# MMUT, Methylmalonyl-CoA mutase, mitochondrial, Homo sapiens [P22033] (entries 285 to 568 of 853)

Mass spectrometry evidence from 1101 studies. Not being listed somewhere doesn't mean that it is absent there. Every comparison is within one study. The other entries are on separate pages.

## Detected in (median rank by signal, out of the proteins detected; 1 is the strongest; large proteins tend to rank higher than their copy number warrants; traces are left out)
• LS174T cells — #1600 of 4700 (2 studies, 1400 to 1800)
• MDA-MB-231-LM2 cells — #1800 of 5600 (1 study)
• temporal lobe — #1500 of 3800 (1 study)
• Capan-2 cells — #1700 of 4900 (1 study)
• brain organoids (Homo sapiens with Oropouche virus) — #1700 of 5200 (1 study)
• HEK293 cells — #1900 of 6100 (43 studies, middle half 1500 to 2300)
• peripheral blood mononuclear cells — #1900 of 6100 (4 studies, 880 to 2500)
• gastric cancer cell lines — #2100 of 7500 (1 study)
• D283 Med cells — #2300 of 9600 (1 study)
• naive T cells — #1800 of 5400 (1 study)
• foreskin fibroblasts — #1700 of 5100 (2 studies, 1400 to 2000)
• cancer-associated fibroblasts — #2000 of 6700 (2 studies, 1800 to 2100)
• HFFF-TERT fibroblasts — #2000 of 6900 (2 studies, 1900 to 2100)
• A549 cells (Homo sapiens with Simian adenovirus Y25 with Severe acute respiratory syndrome coronavirus 2) — #1900 of 6400 (1 study)
• QH cells — #1400 of 3500 (1 study)
• induced neurons — #1900 of 5900 (5 studies, 1100 to 2000)
• LP-1 cells — #2200 of 8100 (1 study)
• BeWo b30 cells — #1500 of 4000 (1 study)
• RD cells — #2100 of 7700 (2 studies, 1900 to 2400)
• memory T cells — #1800 of 5500 (1 study)
• skeletal muscle fibers — #1200 of 2400 (5 studies, 830 to 1900)
• OV231 cells — #2100 of 7200 (1 study)
• ARPE-19 cells — #2000 of 6600 (2 studies, 1700 to 2300)
• white matter — #1800 of 5200 (2 studies, 1300 to 2200)
• AC16 cells — #2000 of 6500 (2 studies, 1300 to 2700)
• bone marrow mesenchymal stromal cells — #1700 of 4800 (2 studies, 1600 to 1800)
• 451Lu cells — #1500 of 4000 (1 study)
• MIA PaCa-2 cells — #1900 of 6100 (8 studies, middle half 1600 to 2600)
• KCNR cells — #2300 of 8700 (1 study)
• HFFF-TERT fibroblasts (Homo sapiens with Vaccinia virus) — #2100 of 6900 (2 studies, 2000 to 2100)
• iPSC-derived midbrain dopaminergic neurons — #2000 of 6800 (2 studies, 1600 to 2400)
• kidney tubular epithelial cells — #2400 of 9200 (1 study)
• CaOV3 cells — #1800 of 5000 (1 study)
• KM12C cells — #2000 of 6800 (1 study)
• Ishikawa cells — #1800 of 5400 (2 studies, 900 to 2700)
• DLD-1 cells — #1900 of 5600 (6 studies, 1300 to 3100)
• fibroblasts (Homo sapiens with human cytomegalovirus) — #2000 of 6600 (1 study)
• bone marrow mesenchymal stem cells — #1900 of 5500 (2 studies, 1200 to 2500)
• CD4+ CAR-T cells — #1800 of 5100 (1 study)
• HEK293A cells — #1700 of 4400 (1 study)
• iPSC-derived cardioids — #1700 of 4600 (1 study)
• jejunal enteroids — #2100 of 6700 (1 study)
• colon mucosa — #1500 of 3700 (4 studies, 1100 to 1700)
• CHME3 cells — #1600 of 3800 (1 study)
• fibroblasts — #2100 of 6800 (5 studies, 1300 to 3000)
• paraganglioma — #1500 of 3500 (1 study)
• teratoma — #1500 of 3400 (1 study)
• HAP1 cells — #2100 of 7100 (11 studies, middle half 1500 to 2700)
• hepatic progenitor cells — #1500 of 3400 (1 study)
• K562 cells — #2000 of 6100 (19 studies, middle half 1600 to 2400)
• endothelial cells — #1700 of 4300 (1 study)
• BxPC-3 cells — #1500 of 3400 (2 studies, 1200 to 1800)
• dorsolateral prefrontal cortex — #1400 of 2800 (1 study)
• DKFZ-BT40 cells — #1900 of 5600 (1 study)
• MRC-5 cells — #2000 of 5900 (1 study)
• sperm — #1600 of 4000 (7 studies, 1400 to 2600)
• conventional CD4+ T cells — #1400 of 3000 (1 study)
• anus — #1300 of 2600 (1 study)
• fibroblasts (Homo sapiens with Murine respirovirus) — #2200 of 7300 (1 study)
• iPSC-derived myoblasts — #2000 of 5700 (1 study)
• SET-2 cells — #2000 of 5900 (1 study)
• cancer cell lines — #2200 of 6900 (2 studies, 1500 to 2800)
• induced regulatory T cells — #1500 of 3500 (1 study)
• exocrine pancreas parenchyma — #1300 of 2500 (1 study)
• PNT1A cells — #1900 of 5300 (1 study)
• T24 cells — #2100 of 6400 (2 studies, 1300 to 2900)
• MNT-1 cells — #2000 of 5800 (2 studies, 1600 to 2400)
• BT12 cells — #1300 of 2400 (1 study)
• thyroid gland — #1700 of 4100 (2 studies, 1500 to 1800)
• pancreatic tumor epithelium — #1500 of 3200 (1 study)
• MRC-5 cells (Homo sapiens with Simian adenovirus Y25 with Severe acute respiratory syndrome coronavirus 2) — #2000 of 5900 (1 study)
• MDA-MB-415 cells — #1700 of 4000 (1 study)
• ovarian tumor — #2300 of 7300 (3 studies, 2100 to 2700)
• KM12SM cells — #2200 of 6700 (1 study)
• A549-hACE2 cells — #2200 of 6700 (1 study)
• ES-2 cells — #1900 of 4800 (1 study)
• pluripotent stem cells — #2000 of 5600 (1 study)
• osteoblasts — #2300 of 7100 (1 study)
• perirhinal cortex — #1900 of 4900 (1 study)
• dentate gyrus — #1900 of 4900 (1 study)
• T47D cells — #1900 of 5200 (6 studies, 1200 to 4100)
• HD-MB03 cells — #1800 of 4300 (2 studies, 1700 to 1900)
• monocyte-derived macrophages — #2000 of 5700 (6 studies, 1500 to 2700)
• skeletal muscle — #1300 of 2400 (12 studies, middle half 1100 to 1500)
• T-REx-293 cells — #2300 of 7100 (2 studies, 2200 to 2300)
• RT-112 cells — #1400 of 2600 (1 study)
• OPM-2 cells — #2400 of 8100 (1 study)
• patient-derived glioblastoma cells — #1700 of 4100 (1 study)
• regulatory T cells — #1500 of 3100 (1 study)
• high-grade glioma — #1800 of 4600 (1 study)
• iPSC-derived macrophages — #1800 of 4500 (4 studies, 1700 to 2000)
• SW620 cells — #2200 of 6700 (4 studies, 1400 to 4000)
• SW1990 cells — #2300 of 7000 (1 study)
• A549-ACE2 cells — #2000 of 5100 (3 studies, 1800 to 2600)
• HT-1080 cells — #2200 of 6600 (4 studies, 1600 to 2600)
• HCC1937 cells — #1700 of 4100 (1 study)
• HSC-6 cells — #1600 of 3200 (1 study)
• MOLM-13 cells — #2400 of 7600 (2 studies)
• olfactory bulb — #1500 of 3000 (2 studies, 1100 to 1900)
• HFF-1 cells — #2000 of 5400 (3 studies, 1900 to 2400)
• bone marrow reticulocytes — #1100 of 1700 (1 study)
• Caco-2 cells — #1900 of 4900 (6 studies, 940 to 2200)
• pancreatic cancer cell lines — #1600 of 3500 (1 study)
• occipital cortex — #1700 of 3800 (1 study)
• MO3.13 cells — #1400 of 2400 (2 studies, 890 to 1800)
• A549-hACE2 cells (Homo sapiens with Severe acute respiratory syndrome coronavirus 2) — #2300 of 6700 (1 study)
• breast tumor — #1800 of 4400 (6 studies, 1100 to 2600)
• entorhinal cortex — #1900 of 4800 (1 study)
• SeAx cells — #1600 of 3500 (1 study)
• Caco-2 cells (Homo sapiens with Severe acute respiratory syndrome coronavirus 2) — #2000 of 5200 (3 studies, 1800 to 2300)
• Jurkat cells — #2200 of 6500 (15 studies, middle half 1700 to 2300)
• motor cortex — #1500 of 3000 (1 study)
• SUM159PT cells — #2100 of 5600 (5 studies, 1400 to 3600)
• esophagus — #1900 of 4600 (4 studies, 860 to 2200)
• glioblastoma primary cells — #1600 of 3200 (1 study)
• low-grade serous ovarian cancer cells — #1600 of 3400 (1 study)
• SK-N-BE(2) cells (Homo sapiens with Human alphaherpesvirus 3) — #2100 of 5600 (1 study)
• KGN cells — #1800 of 4100 (3 studies, 1500 to 2300)
• CD34+ hematopoietic stem/progenitor cells — #2300 of 7000 (1 study)
• BEAS-2B cells — #2000 of 5100 (2 studies, 1700 to 2300)
• SH-SY5Y cells — #2400 of 7500 (13 studies, middle half 2200 to 3200)
• lung — #2100 of 5800 (5 studies, 1800 to 3800)
• RPE1 cells — #2000 of 5100 (2 studies, 1800 to 2300)
• lung tumor — #1900 of 4700 (5 studies, 1300 to 2600)
• dental pulp stem cells — #1900 of 4400 (1 study)
• MCF7-TR cells — #1600 of 3100 (1 study)
• HK-2 cells — #1900 of 4600 (2 studies, 970 to 2900)
• activated CD4+ T cells — #1700 of 3400 (1 study)
• HEK293T cells — #2100 of 5600 (38 studies, middle half 1700 to 2400)
• Purkinje cells — #1700 of 3400 (1 study)
• H460 cells — #2300 of 6500 (1 study)
• adipose tissue mast cells — #1600 of 3000 (1 study)
• meibomian gland carcinoma cells — #1800 of 3800 (1 study)
• HGEK-16 gingival keratinocytes (Homo sapiens with Aggregatibacter aphrophilus) — #1700 of 3300 (1 study)
• osteosarcoma cells — #2400 of 7100 (1 study)
• liver sinusoidal endothelial cells — #2400 of 6800 (1 study)
• HUVEC — #2500 of 7500 (4 studies, 2000 to 3900)
• PEO1 cells — #2300 of 6300 (1 study)
• iPSC-derived cardiomyocyte differentiation culture — #1900 of 4400 (1 study)
• iris — #1500 of 2800 (1 study)
• HCCLM3 cells — #2200 of 5800 (1 study)
• EOL-1 cells — #2200 of 5900 (1 study)
• U1 cells (Homo sapiens with Human immunodeficiency virus 1) — #2300 of 6400 (1 study)
• AML blasts — #2200 of 5800 (2 studies, 2000 to 2400)
• HFF-1 cells (Homo sapiens with Human betaherpesvirus 5) — #2100 of 5100 (1 study)
• brainstem — #1800 of 4000 (1 study)
• OMM2.5 cells — #1700 of 3400 (1 study)
• cervical squamous cell carcinoma cells — #2300 of 6300 (1 study)
• induced pluripotent stem cells — #2600 of 7700 (14 studies, middle half 1700 to 2700)
• HaCaT cells — #2500 of 7100 (4 studies, 2000 to 2800)
• A549 cells (Homo sapiens with Influenza A virus) — #2700 of 8600 (3 studies, 2000 to 3900)
• chronic lymphocytic leukemia cells — #1800 of 3800 (3 studies, 1600 to 2000)
• SK-BR-3 cells — #2200 of 5700 (2 studies, 1500 to 2900)
• HGEK-16 gingival keratinocytes (Homo sapiens with Aggregatibacter actinomycetemcomitans) — #1700 of 3300 (1 study)
• MDA-MB-435 cells — #1300 of 2000 (1 study)
• myotubes — #1500 of 2500 (3 studies, 1400 to 2500)
• skin organoid epidermis — #2500 of 7100 (1 study)
• OCI-AML2 cells — #2100 of 5200 (2 studies, 2100 to 2200)
• Ramos cells — #2200 of 5500 (4 studies, 1900 to 2700)
• epidermis of skin equivalent — #1800 of 3700 (1 study)
• stem cell-derived cardiomyocyte aggregates — #1900 of 4000 (1 study)
• A549-ACE2 cells (Homo sapiens with Severe acute respiratory syndrome coronavirus 2) — #2200 of 5700 (3 studies, 2000 to 4000)
• A549 cells — #2400 of 6500 (23 studies, middle half 2200 to 3200)
• peripheral blood leukemia cells — #2200 of 5600 (3 studies, 1800 to 2400)
• UPMD2 cells — #1700 of 3200 (1 study)
• SW1463 cells — #2800 of 8600 (1 study)
• microglia — #2500 of 7200 (1 study)
• HBLAK cells — #1500 of 2400 (1 study)
• Huh1 cells — #2300 of 5900 (2 studies, 1900 to 2700)
• U937 cells — #2200 of 5400 (6 studies, 1700 to 3400)
• 1411H cells — #1400 of 2100 (1 study)
• KG-1 cells — #2300 of 6000 (1 study)
• SK-N-SH cells — #1700 of 3300 (1 study)
• MD55A3 cells — #2600 of 7700 (1 study)
• olfactory neuroepithelial cells — #1600 of 2900 (1 study)
• peripheral blood AML blasts — #2200 of 5500 (1 study)
• mitral valve — #1600 of 3000 (1 study)
• umbilical vein endothelial cells — #2300 of 5600 (4 studies, 1700 to 3600)
• keratinocytes — #1900 of 4100 (4 studies, 1500 to 2100)
• HGEK-16 gingival keratinocytes (Homo sapiens with Aggregatibacter aphrophilus with Aggregatibacter actinomycetemcomitans) — #1800 of 3300 (1 study)
• DAOY cells — #2400 of 5900 (2 studies, 2100 to 2600)
• MDA-MB-231 cells — #2200 of 5300 (26 studies, middle half 1700 to 2700)
• colon — #2000 of 4400 (3 studies, 1500 to 2100)
• thoracic aorta — #2500 of 6800 (1 study)
• embryonic stem cells — #2600 of 7200 (5 studies, 1400 to 2800)
• hTERT RPE-1 cells — #2600 of 7100 (3 studies, 1700 to 3500)
• THP-1 cells (Homo sapiens with Semliki Forest virus) — #2200 of 4900 (1 study)
• SGBS preadipocytes — #1600 of 2600 (1 study)
• HL-60 cells — #2300 of 5500 (4 studies, 2000 to 2800)
• THP-1 cells — #2400 of 5900 (12 studies, middle half 2100 to 2600)
• LX-2 cells — #2700 of 7300 (2 studies, 2400 to 2900)
• JHOC-5 cells — #2600 of 6900 (2 studies, 2200 to 2900)
• Tig120 fibroblasts — #1800 of 3500 (1 study)
• HGEK-16 gingival keratinocytes — #1700 of 3100 (1 study)
• DU145 cells — #2500 of 6200 (2 studies, 2400 to 2500)
• OCI cells — #1700 of 2900 (1 study)
• mesangial cells — #2600 of 6800 (1 study)
• skin mast cells — #1700 of 2900 (1 study)
• HCT116 cells — #2400 of 6000 (25 studies, middle half 2100 to 3000)
• skin fibroblasts — #2000 of 3900 (8 studies, middle half 1700 to 2100)
• MUTZ-3 cells — #2000 of 4200 (1 study)
• CD3+ T cells — #1800 of 3100 (1 study)
• BT-20 cells — #2500 of 6000 (2 studies, 2400 to 2500)
• giant cell tumor of bone cells — #2700 of 7000 (1 study)
• SEM cells — #2900 of 8100 (1 study)
• LS1034 cells — #2800 of 7900 (1 study)
• neuroepithelial stem cells — #1800 of 3200 (1 study)
• mobilized peripheral blood CD34+ cells — #2900 of 8300 (1 study)
• HaCaT cells (Homo sapiens with Human alphaherpesvirus 1) — #2400 of 5800 (1 study)
• SK-N-BE(2) cells — #2600 of 6600 (2 studies, 1900 to 3300)
• H1299 cells — #2800 of 7500 (2 studies, 2700 to 2900)
• SK-MEL-239 cells — #2200 of 4700 (1 study)
• OECM-1 cells — #2600 of 6700 (1 study)
• SK-N-SH cells (Homo sapiens with Japanese encephalitis virus) — #1800 of 3200 (1 study)
• HPAF-II cells — #2300 of 4900 (1 study)
• RCC4 cells — #2600 of 6300 (1 study)
• VL-17A cells — #2600 of 6100 (1 study)
• HMy2.C1R cells — #2900 of 7700 (1 study)
• trophectoderm stem cells — #1800 of 3000 (1 study)
• limbal epithelial stem cells — #2100 of 4100 (1 study)
• PC-3 cells — #2700 of 6600 (8 studies, middle half 1800 to 3700)
• THP-1 macrophages — #2400 of 5500 (7 studies, 2000 to 3300)
• muscle-tendon tissue — #1800 of 3000 (1 study)
• pancreatic ductal adenocarcinoma xenograft (Homo sapiens with Mus musculus) — #1700 of 2800 (1 study)
• BE(2)-C cells — #2400 of 5400 (2 studies, 2200 to 2600)
• iPS cells — #2200 of 4300 (3 studies, 2100 to 2400)
• HSB-2 cells — #1900 of 3300 (1 study)
• N/TERT keratinocytes — #2300 of 4700 (1 study)
• VM-Cub-1 cells — #1600 of 2400 (1 study)
• internal thoracic artery endothelial cells — #1800 of 3000 (1 study)
• OCI-AML3 cells — #2600 of 6000 (1 study)
• CHLA-266 cells — #1800 of 2700 (1 study)
• SW480 cells — #2800 of 6900 (7 studies, 1900 to 3900)
• AC16 cells (Homo sapiens with Severe acute respiratory syndrome coronavirus 2) — #2200 of 4400 (1 study)
• SKM-1 cells — #2600 of 6000 (1 study)
• SK-MEL-2 cells — #2700 of 6600 (1 study)
• trophoblast stem cells — #2400 of 5200 (2 studies, 1500 to 3400)
• ALL-SIL cells — #1900 of 3300 (1 study)
• SK-N-SH cells (Homo sapiens with West Nile virus) — #1900 of 3200 (1 study)
• Mono-Mac-6 cells — #2600 of 6000 (1 study)
• small airway — #1700 of 2600 (1 study)
• podocytes — #1800 of 2900 (1 study)
• MV4-11 cells — #2800 of 7000 (4 studies, 1600 to 3600)
• C3A cells — #2000 of 3400 (1 study)
• SKOV3-IP1 cells — #2700 of 6300 (1 study)
• leukemic stem/progenitor cells — #3000 of 7800 (1 study)
• UT-7 cells — #2600 of 5900 (1 study)
• MM6 cells — #2600 of 5900 (1 study)
• tumor pericytes — #2600 of 5600 (1 study)
• platelets — #2100 of 3800 (2 studies, 1600 to 2700)
• aortic smooth muscle cells — #2500 of 5300 (1 study)
• endothelial colony forming cells — #3100 of 8300 (1 study)
• ECRF24 cells — #2000 of 3300 (1 study)
• MOLT-16 cells — #2000 of 3400 (1 study)
• carotid atherosclerotic plaque — #2300 of 4400 (1 study)
• skin — #2400 of 5000 (4 studies, 1900 to 3100)
• epidermis — #1800 of 2600 (1 study)
• HEL92.1.7 cells — #2700 of 5800 (1 study)
• HEK293T cells (Homo sapiens with Severe acute respiratory syndrome coronavirus 2) — #2500 of 5200 (1 study)
• middle temporal gyrus — #2000 of 3200 (1 study)
• PL-21 cells — #2600 of 5700 (1 study)
• IMR-32 cells — #2000 of 3200 (1 study)
• SW1710 cells — #1800 of 2500 (1 study)
• SK-OV-3 cells — #2300 of 4400 (4 studies, 2000 to 2600)
• KARPAS-45 cells — #2000 of 3400 (1 study)
• dermal fibroblasts — #2600 of 5700 (9 studies, middle half 2300 to 2800)
• colorectal adenoma — #2500 of 5200 (2 studies, 2200 to 2900)
• OV81.2 cells — #3000 of 7200 (1 study)
• PSN1 cells — #3300 of 8900 (1 study)
• LUHMES cells — #2400 of 4700 (2 studies, 1800 to 3100)
• HLE-B3 cells — #2400 of 4600 (1 study)
• head and neck squamous cell carcinoma tumor — #3400 of 9200 (1 study)
• RS4;11 cells — #2700 of 5800 (1 study)
• NCI-H292 cells — #2700 of 6000 (1 study)
• Caki-2 cells — #2000 of 3300 (1 study)
• CuFi-5 cells — #2200 of 3700 (1 study)
• ACHN cells — #2100 of 3400 (1 study)
• sensorimotor cortex — #2000 of 3200 (1 study)
• tonsil — #2500 of 5000 (1 study)
• LPS141 cells — #2900 of 6600 (1 study)
• MFM223 and MDA-MB-231 cells — #3000 of 6900 (1 study)
• ovarian carcinoma — #2400 of 4400 (1 study)
• SNU-C5 cells (Homo sapiens with Escherichia coli) — #3400 of 9100 (1 study)
• OCI-AML5 cells — #2800 of 5900 (1 study)